# Proteins co-purifying with GFP-tagged WDR34 versus GFP alone in human RPE1 WDR34-knockout cells

WDR34 (DYNC2I2) is one of the two intermediate chains of dynein-2, the motor that drives retrograde intraflagellar transport in primary cilia. Human RPE1 cells lacking WDR34 were made to stably express either GFP-tagged wild-type WDR34 or GFP alone. Proteins were cross-linked in the cells with DSP, captured on GFP-Trap beads and compared by tandem mass tag labelling.

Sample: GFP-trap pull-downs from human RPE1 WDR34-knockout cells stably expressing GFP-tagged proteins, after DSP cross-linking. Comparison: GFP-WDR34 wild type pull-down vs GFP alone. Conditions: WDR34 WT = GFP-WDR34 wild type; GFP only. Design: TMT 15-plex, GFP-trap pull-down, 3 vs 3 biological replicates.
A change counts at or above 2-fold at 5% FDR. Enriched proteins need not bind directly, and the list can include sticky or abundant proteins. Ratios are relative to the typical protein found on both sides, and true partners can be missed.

Of 3530 proteins tested, 59 were enriched.

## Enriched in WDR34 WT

| symbol | protein | fold change | q |
| --- | --- | --- | --- |
| DYNLRB1 | Dynein light chain roadblock-type 1 | 43x | 0.001 |
| DYNC2I1 | Cytoplasmic dynein 2 intermediate chain 1 | 17x | 0.002 |
| DYNLT2B | Dynein light chain Tctex-type protein 2B | 11x | 0.0005 |
| DYNLL2 | Dynein light chain 2, cytoplasmic | 10x | 0.006 |
| DYNLT1 | Dynein light chain Tctex-type 1 | 9.5x | 0.005 |
| DYNC2I2 | Cytoplasmic dynein 2 intermediate chain 2 | 9.4x | 0.0005 |
| DYNC2H1 | Cytoplasmic dynein 2 heavy chain 1 | 9.4x | 0.001 |
| DNCL1 | Dynein light chain | 9.2x | 0.01 |
| DYNC2LI1 | Cytoplasmic dynein 2 light intermediate chain 1 | 8.8x | 0.01 |
| DNAJA1 | DnaJ homolog subfamily A member 1 | 4.4x | 0.004 |
| UBL4A | Ubiquitin-like protein 4A | 4.1x | 0.03 |
| BAG6 | BCL2-associated athanogene 6 | 3.9x | 0.02 |
| NDUFA4 | Cytochrome c oxidase subunit NDUFA4 | 3.8x | 0.03 |
| DNAJA2 | DnaJ homolog subfamily A member 2 | 3.7x | 0.005 |
| ISG15 | Ubiquitin-like protein ISG15 | 3.7x | 0.004 |
| BAG2 | BAG family molecular chaperone regulator 2 | 3.7x | 0.004 |
| TSC22D1 | TSC22 domain family, member 1, isoform CRA_a | 3x | 0.04 |
| HSP90AB2P | Putative heat shock protein HSP 90-beta 2 | 3x | 0.02 |
| HSP90AB4P | Putative heat shock protein HSP 90-beta 4 | 3x | 0.03 |
| FKBP5 | Peptidyl-prolyl cis-trans isomerase FKBP5 | 2.9x | 0.02 |
| ATP5MJ | ATP synthase F(0) complex subunit j, mitochondrial | 2.9x | 0.01 |
| UBA7 | Ubiquitin-like modifier-activating enzyme 7 | 2.9x | 0.04 |
| TRAF3IP1 | TRAF3-interacting protein 1 | 2.9x | 0.03 |
| MAGED1 | Melanoma antigen family D, 1, isoform CRA_a | 2.7x | 0.03 |
| GATD3B | Glutamine amidotransferase-like class 1 domain-containing protein 3B, mitochondrial | 2.7x | 0.03 |
| AMBRA1 | Activating molecule in BECN1-regulated autophagy protein 1 | 2.7x | 0.02 |
| GET3 | ATPase GET3 | 2.6x | 0.009 |
| RPS27 | Small ribosomal subunit protein eS27 | 2.6x | 0.03 |
| SQSTM1 | Sequestosome-1 | 2.6x | 0.005 |
| LOX | Lysyl oxidase homolog | 2.6x | 0.03 |
| TRIM59-IFT80 | Tripartite motif-containing protein 59 | 2.5x | 0.03 |
| A8K690 | cDNA FLJ76863, highly similar to Homo sapiens stress-induced-phosphoprotein 1 (Hsp70/Hsp90-organizing protein) (STIP1), mRNA | 2.5x | 0.02 |
| IFT172 | Intraflagellar transport protein 172 homolog | 2.5x | 0.01 |
| LGALS3BP | Galectin-3-binding protein | 2.4x | 0.02 |
| HSP90AB1 | Heat shock protein 90kDa alpha (Cytosolic), class B member 1, isoform CRA_a | 2.3x | 0.02 |
| AHR | Aryl hydrocarbon receptor | 2.3x | 0.04 |
| MEST | Mesoderm-specific transcript homolog protein | 2.3x | 0.02 |
| PSAP | Prosaposin | 2.3x | 0.02 |
| TCP11L1 | T-complex protein 11-like protein 1 | 2.2x | 0.01 |
| AIP | Peptidylprolyl isomerase | 2.2x | 0.01 |
| TUBA1C | Tubulin alpha chain | 2.2x | 0.01 |
| SECISBP2L | Selenocysteine insertion sequence-binding protein 2-like | 2.2x | 0.02 |
| UBR4 | E3 ubiquitin-protein ligase UBR4 | 2.2x | 0.01 |
| DNAJA3 | DnaJ homolog subfamily A member 3, mitochondrial | 2.2x | 0.04 |
| HEL-S-72p | Epididymis luminal protein 33 | 2.2x | 0.005 |
| B2R5R1 | cDNA, FLJ92578, highly similar to Homo sapiens glycoprotein (transmembrane) nmb (GPNMB), mRNA | 2.2x | 0.03 |
| A0A384NYT8 | Tubulin beta chain | 2.2x | 0.02 |
| TUBA4A | Tubulin alpha-4A chain | 2.1x | 0.01 |
| DNAJB14 | DnaJ homolog subfamily B member 14 | 2.1x | 0.01 |
| ATP5MK | ATP synthase F(0) complex subunit k, mitochondrial | 2.1x | 0.02 |
| PFDN5 | Prefoldin subunit 5 | 2.1x | 0.02 |
| Q59EN6 | Sphingomyelin phosphodiesterase | 2x | 0.03 |
| SGTA | Small glutamine-rich tetratricopeptide repeat-containing protein alpha | 2x | 0.01 |
| URI1 | Unconventional prefoldin RPB5 interactor 1 | 2x | 0.02 |
| BBS2 | BBSome complex member BBS2 | 2x | 0.03 |
| FLJ20643 | Uncharacterized protein | 2x | 0.02 |
| HVPS41 | Vacuolar protein sorting-associated protein 41 homolog | 2x | 0.03 |
| DMWD | Dystrophia myotonica WD repeat-containing protein | 2x | 0.05 |
| DNAJC16 | DnaJ homolog subfamily C member 16 | 2x | 0.04 |

The most enriched proteins are the dynein-2 subunits: the heavy chain DYNC2H1, the light intermediate chain DYNC2LI1, the second intermediate chain WDR60 (DYNC2I1) and the light chains DYNLRB1, DYNLL1/2, DYNLT1 and DYNLT2B. Chaperones and quality-control factors such as DNAJA1, DNAJA2, BAG2, the BAG6–UBL4A complex and HSP90 are also co-purified, which fits folding and assembly of the complex. The IFT proteins TRAF3IP1 and IFT172 appear more weakly.